== Mus musculus Lrr1 (Leucine-rich repeat protein 1) ==

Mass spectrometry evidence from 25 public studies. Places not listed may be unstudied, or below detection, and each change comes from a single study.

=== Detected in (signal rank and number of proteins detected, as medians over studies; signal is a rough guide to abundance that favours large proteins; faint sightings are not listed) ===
- CGR8 cells | #1200 of 6000 (1 study)
- oocytes and preimplantation embryos | #1500 of 2600 (1 study)
- spermatogonia | #2500 of 4600 (1 study)
- gastruloids | #2800 of 5500 (1 study)
- embryonic stem cells | #3300 of 6100 (4 studies, 2300 to 4400)
- mini-oocytes | #3500 of 6000 (1 study)
- ML-1 cells | #3900 of 7100 (1 study)
- cortical neurons | #3600 of 5400 (1 study)
- embryonic fibroblasts | #4600 of 7700 (1 study)
- CD8+ T cells | #4400 of 6800 (1 study)
- pluripotent stem cells | #4600 of 7000 (1 study)
- BV-2 cells | #5600 of 8100 (1 study)
- blood progenitor cells | #5600 of 8300 (1 study)

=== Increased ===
- anti-CD40 + IL-4 (40 h) vs naive — B cells purified from lymph nodes of adult C57BL/6 mice — quantified only in CD40 + IL-4 (n=3)
- anti-IgM (40 h) vs naive — B cells purified from lymph nodes of adult C57BL/6 mice — quantified only in IgM (n=3)
- anti-IgM + anti-CD40 (40 h) vs naive — B cells purified from lymph nodes of adult C57BL/6 mice — quantified only in IgM + CD40 (n=3)
- anti-IgM + anti-CD40 + IL-4 (40 h) vs naive — B cells purified from lymph nodes of adult C57BL/6 mice — quantified only in IgM + CD40 + IL-4 (n=3)
- anti-IgM + IL-4 (40 h) vs naive — B cells purified from lymph nodes of adult C57BL/6 mice — quantified only in IgM + IL-4 (n=3)
- Compound 27 Elovl1 inhibitor (7 days) vs vehicle — membrane fraction of bone marrow cells from INR leukemic mice co-cultured with bone marrow endothelial cells — 6.5x (n=3)
- CD3/CD28 stimulation for 48 h vs not stimulated, Foxk1 knockout — CD8+ T cells from wild-type mice — quantified only in KO 48 h (n=4)
- Slc6a6 (TauT) knockout vs wild type — Lin-negative leukemia stem cells sorted from spleens of leukemic mice — 1.7x (n=5)
- postnatal day 5 vs day 2 — oocytes isolated from mouse ovaries — 2.3x (n=6)
- postnatal day 10 vs day 5 — oocytes isolated from mouse ovaries — 1.9x (n=6)

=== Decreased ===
- rapamycin vs no rapamycin, both with anti-IgM + anti-CD40 + IL-4 — primary B cells from mouse lymph nodes, activated in culture — quantified only in IgM+CD40+IL-4 (n=3)
- Usp30 knockout vs wild type, IL-2 maintained — in vitro activated cytotoxic T lymphocytes from mouse, maintained in IL-2 — 1.6x (n=4)
- 24 h of epiblast-like cell induction vs untreated — mouse embryonic stem cells (E14TG2a) differentiated towards epiblast-like cells — 1.5x (n=4)
- 48 h of epiblast-like cell induction vs untreated — mouse embryonic stem cells (E14TG2a) differentiated towards epiblast-like cells — 2.2x (n=4)
- 72 h of epiblast-like cell induction vs untreated — mouse embryonic stem cells (E14TG2a) differentiated towards epiblast-like cells — 2.8x (n=4)
- serum/LIF steady state vs 2iL ground state — mouse E14Tg2a embryonic stem cells — 1.9x (n=3)
- epiblast-like stem cells (72 h) vs 2iL ground state — mouse E14Tg2a embryonic stem cells — quantified only in 2iL ground state (n=3)
- 2iL to serum/LIF for 3 days vs 2iL — mouse E14Tg2a embryonic stem cells — 2.1x (n=3)
- 2iL to serum/LIF for 7 days vs 2iL — mouse E14Tg2a embryonic stem cells — 1.8x (n=3)
- Elp3 knockout vs control, both with 50 nM rapamycin — mouse EPP2 pancreatic cancer cells with doxycycline-induced Cas9 — 2.2x (n=5)
- 50 nM rapamycin (40 h) vs DMSO in Elp3 knockout cells — mouse EPP2 pancreatic cancer cells with doxycycline-induced Cas9 — 1.6x (n=5)
- 96 h vs 0 h — mouse embryonic stem cell-derived gastruloids — 1.5x (n=3)
- Ndufs4 knockout vs non-targeting control — allograft tumors of mouse melanoma cells grown in C57BL/6 mice — 1.5x (n=4)
- postnatal day 21 vs day 15 — oocytes isolated from mouse ovaries — 1.5x (n=6)